**homer – Homer, isoform E in Drosophila melanogaster**

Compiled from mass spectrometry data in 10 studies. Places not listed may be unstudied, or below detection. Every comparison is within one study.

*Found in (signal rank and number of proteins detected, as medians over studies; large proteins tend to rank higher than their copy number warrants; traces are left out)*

head [no. 480 of 5300 (3 studies, 300 to 780)]
testis [no. 1900 of 5700 (1 study)]
S2R+ cells [no. 2300 of 4200 (1 study)]
prepupa [no. 3300 of 6900 (1 study)]

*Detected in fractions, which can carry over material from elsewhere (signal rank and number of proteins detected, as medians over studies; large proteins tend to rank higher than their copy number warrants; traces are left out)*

brain, mitochondria [no. 430 of 2000 (1 study)]

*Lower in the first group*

dissected guts of adult male Drosophila melanogaster; P. entomophila infection (6 h) vs uninfected: 1.8× (n=5)
dissected guts of adult male Drosophila melanogaster; P. entomophila infection (16 h) vs uninfected: 1.6× (n=5)

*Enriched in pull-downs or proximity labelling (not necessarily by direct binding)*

immunoprecipitates from synaptosome preparations of adult Drosophila melanogaster heads; anti-BRP immunoprecipitation vs IgG control: 26× (n=4)
anti-GFP pull-downs from salivary glands of third instar Drosophila melanogaster larvae; MIM-Emerald pull-down vs yw control pull-down: 4.4× (n=4)